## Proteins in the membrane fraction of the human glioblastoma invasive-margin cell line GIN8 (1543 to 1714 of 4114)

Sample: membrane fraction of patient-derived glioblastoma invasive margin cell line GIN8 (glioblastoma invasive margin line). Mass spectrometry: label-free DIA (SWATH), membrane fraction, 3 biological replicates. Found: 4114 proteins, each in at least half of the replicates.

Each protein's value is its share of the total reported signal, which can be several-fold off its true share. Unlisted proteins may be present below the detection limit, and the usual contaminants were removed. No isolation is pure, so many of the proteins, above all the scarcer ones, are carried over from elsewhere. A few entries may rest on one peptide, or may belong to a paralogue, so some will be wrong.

| Rank | Symbol | Name | Share (ppm) | Detected in |
| --- | --- | --- | --- | --- |
| 1543 | ARMCX2 | Armadillo repeat-containing X-linked protein 2 | 100 | 3/3 |
| 1544 | ARHGAP1 | Rho GTPase-activating protein 1 | 100 | 3/3 |
| 1545 | PNPT1 | Polyribonucleotide nucleotidyltransferase 1, mitochondrial | 100 | 3/3 |
| 1546 | ACAD9 | Complex I assembly factor ACAD9, mitochondrial | 100 | 3/3 |
| 1547 | MRPL2 | Large ribosomal subunit protein uL2m | 100 | 3/3 |
| 1548 | FNDC3A | Fibronectin type-III domain-containing protein 3A | 100 | 3/3 |
| 1549 | VPS16 | Vacuolar protein sorting-associated protein 16 homolog | 100 | 3/3 |
| 1550 | EPB41 | Protein 4.1 | 100 | 3/3 |
| 1551 | COL5A2 | Collagen alpha-2(V) chain | 100 | 3/3 |
| 1552 | NDUFA2 | NADH dehydrogenase [ubiquinone] 1 alpha subcomplex subunit 2 | 100 | 3/3 |
| 1553 | GLT8D1 | Glycosyltransferase 8 domain-containing protein 1 | 100 | 3/3 |
| 1554 | CDK5RAP3 | CDK5 regulatory subunit-associated protein 3 | 100 | 3/3 |
| 1555 | NUFIP2 | FMR1-interacting protein NUFIP2 | 100 | 3/3 |
| 1556 | PPIH | Peptidyl-prolyl cis-trans isomerase H | 100 | 3/3 |
| 1557 | GUSB | Beta-glucuronidase | 100 | 3/3 |
| 1558 | TOR2A | Torsin-2A | 100 | 3/3 |
| 1559 | OCIAD2 | OCIA domain-containing protein 2 | 100 | 3/3 |
| 1560 | COPB2 | Coatomer subunit beta' | 100 | 3/3 |
| 1561 | KRIT1 | Krev interaction trapped protein 1 | 100 | 3/3 |
| 1562 | MPC2 | Mitochondrial pyruvate carrier 2 | 100 | 3/3 |
| 1563 | PI4K2A | Phosphatidylinositol 4-kinase type 2-alpha | 100 | 3/3 |
| 1564 | MRPL20 | Large ribosomal subunit protein bL20m | 100 | 3/3 |
| 1565 | APEH | Acylamino-acid-releasing enzyme | 100 | 3/3 |
| 1566 | TMBIM6 | Bax inhibitor 1 | 100 | 3/3 |
| 1567 | FMNL2 | Formin-like protein 2 | 100 | 3/3 |
| 1568 | PYCR2 | Pyrroline-5-carboxylate reductase 2 | 100 | 3/3 |
| 1569 | GBE1 | 1,4-alpha-glucan-branching enzyme | 99 | 3/3 |
| 1570 | ABCF1 | ATP-binding cassette sub-family F member 1 | 99 | 3/3 |
| 1571 | AIMP2 | Aminoacyl tRNA synthase complex-interacting multifunctional protein 2 | 99 | 3/3 |
| 1572 | ERI3 | ERI1 exoribonuclease 3 | 99 | 3/3 |
| 1573 | SCPEP1 | Retinoid-inducible serine carboxypeptidase | 99 | 3/3 |
| 1574 | ARL6IP1 | ADP-ribosylation factor-like protein 6-interacting protein 1 | 99 | 3/3 |
| 1575 | PLD3 | 5'-3' exonuclease PLD3 | 99 | 3/3 |
| 1576 | ERAP1 | Endoplasmic reticulum aminopeptidase 1 | 99 | 3/3 |
| 1577 | FKBP14 | Peptidyl-prolyl cis-trans isomerase FKBP14 | 99 | 3/3 |
| 1578 | U2AF1 | Splicing factor U2AF 35 kDa subunit | 99 | 3/3 |
| 1579 | NDRG3 | Protein NDRG3 | 98 | 3/3 |
| 1580 | NT5DC3 | 5'-nucleotidase domain-containing protein 3 | 98 | 3/3 |
| 1581 | LSM12 | Protein LSM12 | 98 | 3/3 |
| 1582 | CSNK1A1 | Casein kinase I isoform alpha | 98 | 3/3 |
| 1583 | VPS45 | Vacuolar protein sorting-associated protein 45 | 98 | 3/3 |
| 1584 | TRIM28 | Transcription intermediary factor 1-beta | 98 | 3/3 |
| 1585 | LARP4 | La-related protein 4 | 98 | 3/3 |
| 1586 | PPP4C | Serine/threonine-protein phosphatase 4 catalytic subunit | 98 | 3/3 |
| 1587 | GOLGA5 | Golgin subfamily A member 5 | 98 | 3/3 |
| 1588 | MCCC2 | Methylcrotonoyl-CoA carboxylase beta chain, mitochondrial | 98 | 3/3 |
| 1589 | PPIE | Peptidyl-prolyl cis-trans isomerase E | 98 | 3/3 |
| 1590 | ERLIN1 | Erlin-1 | 98 | 3/3 |
| 1591 | UQCRFS1 | Cytochrome b-c1 complex subunit Rieske, mitochondrial | 98 | 3/3 |
| 1592 | HMGB2 | High mobility group protein B2 | 97 | 3/3 |
| 1593 | FMR1 | Fragile X messenger ribonucleoprotein 1 | 97 | 3/3 |
| 1594 | MRPS22 | Small ribosomal subunit protein mS22 | 97 | 3/3 |
| 1595 | RAB22A | Ras-related protein Rab-22A | 97 | 3/3 |
| 1596 | SERPINE1 | Plasminogen activator inhibitor 1 | 97 | 3/3 |
| 1597 | EMC6 | ER membrane protein complex subunit 6 | 97 | 3/3 |
| 1598 | TBRG4 | FAST kinase domain-containing protein 4 | 97 | 3/3 |
| 1599 | LRRC47 | Leucine-rich repeat-containing protein 47 | 97 | 3/3 |
| 1600 | NTPCR | Cancer-related nucleoside-triphosphatase | 97 | 3/3 |
| 1601 | SUMO1 | Small ubiquitin-related modifier 1 | 97 | 3/3 |
| 1602 | FHL2 | Four and a half LIM domains protein 2 | 97 | 3/3 |
| 1603 | RUVBL2 | RuvB-like 2 | 97 | 3/3 |
| 1604 | ATP13A1 | Endoplasmic reticulum transmembrane helix translocase | 97 | 3/3 |
| 1605 | EEF1E1 | Eukaryotic translation elongation factor 1 epsilon-1 | 97 | 3/3 |
| 1606 | MRPS7 | Small ribosomal subunit protein uS7m | 97 | 3/3 |
| 1607 | PSMA2 | Proteasome subunit alpha type-2 | 96 | 3/3 |
| 1608 | AP2A2 | AP-2 complex subunit alpha-2 | 96 | 3/3 |
| 1609 | BTN3A3 | Butyrophilin subfamily 3 member A3 | 96 | 3/3 |
| 1610 | EIF3M | Eukaryotic translation initiation factor 3 subunit M | 96 | 3/3 |
| 1611 | NDUFB11 | NADH dehydrogenase [ubiquinone] 1 beta subcomplex subunit 11, mitochondrial | 96 | 3/3 |
| 1612 | CTTN | Src substrate cortactin | 96 | 3/3 |
| 1613 | TMEM63B | Mechanosensitive cation channel TMEM63B | 96 | 3/3 |
| 1614 | MT-ND1 | NADH-ubiquinone oxidoreductase chain 1 | 95 | 3/3 |
| 1615 | FKBP7 | Peptidyl-prolyl cis-trans isomerase FKBP7 | 95 | 3/3 |
| 1616 | PUM1 | Pumilio homolog 1 | 95 | 3/3 |
| 1617 | PSMD4 | 26S proteasome non-ATPase regulatory subunit 4 | 95 | 3/3 |
| 1618 | FBN1 | Fibrillin-1 | 95 | 3/3 |
| 1619 | MRPL28 | Large ribosomal subunit protein bL28m | 95 | 3/3 |
| 1620 | UNG | Uracil-DNA glycosylase | 95 | 2/3 |
| 1621 | AP1G1 | AP-1 complex subunit gamma-1 | 95 | 3/3 |
| 1622 | SARS2 | Serine--tRNA ligase, mitochondrial | 95 | 3/3 |
| 1623 | FAM120A | Constitutive coactivator of PPAR-gamma-like protein 1 | 95 | 3/3 |
| 1624 | BLMH | Bleomycin hydrolase | 95 | 3/3 |
| 1625 | UFC1 | Ubiquitin-fold modifier-conjugating enzyme 1 | 95 | 3/3 |
| 1626 | TSG101 | Tumor susceptibility gene 101 protein | 95 | 3/3 |
| 1627 | NRP1 | Neuropilin-1 | 95 | 3/3 |
| 1628 | PSPC1 | Paraspeckle component 1 | 95 | 3/3 |
| 1629 | PTRH2 | Peptidyl-tRNA hydrolase 2, mitochondrial | 94 | 3/3 |
| 1630 | CLPP | ATP-dependent Clp protease proteolytic subunit, mitochondrial | 94 | 3/3 |
| 1631 | CD55 | Complement decay-accelerating factor | 94 | 3/3 |
| 1632 | BCAP29 | B-cell receptor-associated protein 29 | 94 | 3/3 |
| 1633 | ADSL | Adenylosuccinate lyase | 94 | 3/3 |
| 1634 | MRPL24 | Large ribosomal subunit protein uL24m | 94 | 3/3 |
| 1635 | AGPAT1 | 1-acyl-sn-glycerol-3-phosphate acyltransferase alpha | 94 | 3/3 |
| 1636 | CCNB1 | G2/mitotic-specific cyclin-B1 | 94 | 3/3 |
| 1637 | ALDH3A2 | Aldehyde dehydrogenase family 3 member A2 | 94 | 3/3 |
| 1638 | RALB | Ras-related protein Ral-B | 94 | 3/3 |
| 1639 | MRPS28 | Small ribosomal subunit protein bS1m | 94 | 3/3 |
| 1640 | TMEM70 | Transmembrane protein 70, mitochondrial | 93 | 3/3 |
| 1641 | CARM1 | Histone-arginine methyltransferase CARM1 | 93 | 3/3 |
| 1642 | ICAM1 | Intercellular adhesion molecule 1 | 93 | 3/3 |
| 1643 | PAIP1 | Polyadenylate-binding protein-interacting protein 1 | 93 | 3/3 |
| 1644 | CUL1 | Cullin-1 | 93 | 3/3 |
| 1645 | EPB41L1 | Band 4.1-like protein 1 | 93 | 3/3 |
| 1646 | SMAD3 | Mothers against decapentaplegic homolog 3 | 93 | 3/3 |
| 1647 | EVA1A | Protein eva-1 homolog A | 93 | 3/3 |
| 1648 | ANTXR2 | Anthrax toxin receptor 2 | 93 | 3/3 |
| 1649 | TOP2B | DNA topoisomerase 2-beta | 93 | 3/3 |
| 1650 | SEMA7A | Semaphorin-7A | 93 | 3/3 |
| 1651 | MYO5A | Unconventional myosin-Va | 93 | 3/3 |
| 1652 | MFSD1 | Lysosomal dipeptide transporter MFSD1 | 93 | 3/3 |
| 1653 | PSEN1 | Presenilin-1 | 93 | 3/3 |
| 1654 | NDUFA8 | NADH dehydrogenase [ubiquinone] 1 alpha subcomplex subunit 8 | 93 | 3/3 |
| 1655 | DNAJA3 | DnaJ homolog subfamily A member 3, mitochondrial | 92 | 3/3 |
| 1656 | AGFG1 | Arf-GAP domain and FG repeat-containing protein 1 | 92 | 3/3 |
| 1657 | DEGS1 | Sphingolipid delta(4)-desaturase DES1 | 92 | 3/3 |
| 1658 | WARS1 | Tryptophan--tRNA ligase, cytoplasmic | 92 | 3/3 |
| 1659 | ROBO1 | Roundabout homolog 1 | 92 | 3/3 |
| 1660 | MARS1 | Methionine--tRNA ligase, cytoplasmic | 92 | 3/3 |
| 1661 | NAA15 | N-alpha-acetyltransferase 15, NatA auxiliary subunit | 92 | 3/3 |
| 1662 | SNX1 | Sorting nexin-1 | 92 | 3/3 |
| 1663 | CTSL | Procathepsin L | 92 | 3/3 |
| 1664 | ELOB | Elongin-B | 92 | 3/3 |
| 1665 | PFDN2 | Prefoldin subunit 2 | 92 | 3/3 |
| 1666 | ACOX1 | Peroxisomal acyl-coenzyme A oxidase 1 | 91 | 3/3 |
| 1667 | SRP54 | Signal recognition particle subunit SRP54 | 91 | 3/3 |
| 1668 | RPL22L1 | Ribosomal protein eL22-like | 91 | 3/3 |
| 1669 | ECM1 | Extracellular matrix protein 1 | 91 | 3/3 |
| 1670 | ARL2 | ADP-ribosylation factor-like protein 2 | 91 | 3/3 |
| 1671 | ARHGEF2 | Rho guanine nucleotide exchange factor 2 | 91 | 3/3 |
| 1672 | LRRC57 | Leucine-rich repeat-containing protein 57 | 91 | 3/3 |
| 1673 | VANGL1 | Vang-like protein 1 | 91 | 3/3 |
| 1674 | EPS8 | Epidermal growth factor receptor kinase substrate 8 | 91 | 3/3 |
| 1675 | FERMT2 | Fermitin family homolog 2 | 91 | 3/3 |
| 1676 | UFSP2 | Ufm1-specific protease 2 | 91 | 3/3 |
| 1677 | METAP1 | Methionine aminopeptidase 1 | 90 | 3/3 |
| 1678 | RPA2 | Replication protein A 32 kDa subunit | 90 | 3/3 |
| 1679 | CANT1 | Soluble calcium-activated nucleotidase 1 | 90 | 3/3 |
| 1680 | ATP6V0D1 | V-type proton ATPase subunit d 1 | 90 | 3/3 |
| 1681 | MRPS27 | Small ribosomal subunit protein mS27 | 90 | 3/3 |
| 1682 | MAVS | Mitochondrial antiviral-signaling protein | 90 | 3/3 |
| 1683 | MTHFD1L | Monofunctional C1-tetrahydrofolate synthase, mitochondrial | 90 | 3/3 |
| 1684 | ESD | S-formylglutathione hydrolase | 90 | 3/3 |
| 1685 | HNRNPF | Heterogeneous nuclear ribonucleoprotein F | 90 | 3/3 |
| 1686 | PSMC4 | 26S proteasome regulatory subunit 6B | 90 | 3/3 |
| 1687 | SELENOF | Selenoprotein F | 89 | 3/3 |
| 1688 | TBL2 | Transducin beta-like protein 2 | 89 | 3/3 |
| 1689 | CPVL | Probable serine carboxypeptidase CPVL | 89 | 3/3 |
| 1690 | CLTA | Clathrin light chain A | 89 | 3/3 |
| 1691 | GDI1 | Rab GDP dissociation inhibitor alpha | 89 | 3/3 |
| 1692 | ZP4 | Zona pellucida sperm-binding protein 4 | 89 | 3/3 |
| 1693 | SYNJ2BP | Synaptojanin-2-binding protein | 89 | 3/3 |
| 1694 | MBLAC2 | Acyl-coenzyme A thioesterase MBLAC2 | 89 | 3/3 |
| 1695 | HCCS | Holocytochrome c-type synthase | 89 | 3/3 |
| 1696 | COPG2 | Coatomer subunit gamma-2 | 89 | 3/3 |
| 1697 | PTPRA | Receptor-type tyrosine-protein phosphatase alpha | 89 | 3/3 |
| 1698 | TMEM11 | Transmembrane protein 11, mitochondrial | 89 | 3/3 |
| 1699 | KIF23 | Kinesin-like protein KIF23 | 89 | 3/3 |
| 1700 | TENM3 | Teneurin-3 | 88 | 3/3 |
| 1701 | CTPS1 | CTP synthase 1 | 88 | 3/3 |
| 1702 | STEAP2 | Metalloreductase STEAP2 | 88 | 3/3 |
| 1703 | ELMOD2 | ELMO domain-containing protein 2 | 88 | 3/3 |
| 1704 | CPD | Carboxypeptidase D | 88 | 3/3 |
| 1705 | PARVA | Alpha-parvin | 88 | 3/3 |
| 1706 | CPNE2 | Copine-2 | 88 | 3/3 |
| 1707 | EIF3H | Eukaryotic translation initiation factor 3 subunit H | 88 | 3/3 |
| 1708 | COX5B | Cytochrome c oxidase subunit 5B, mitochondrial | 88 | 3/3 |
| 1709 | PPP1CC | Serine/threonine-protein phosphatase PP1-gamma catalytic subunit | 88 | 3/3 |
| 1710 | PCCB | Propionyl-CoA carboxylase beta chain, mitochondrial | 88 | 3/3 |
| 1711 | LDLR | Low-density lipoprotein receptor | 87 | 3/3 |
| 1712 | VMP1 | Vacuole membrane protein 1 | 87 | 3/3 |
| 1713 | LNPK | Endoplasmic reticulum junction formation protein lunapark | 87 | 3/3 |
| 1714 | TARDBP | TAR DNA-binding protein 43 | 87 | 3/3 |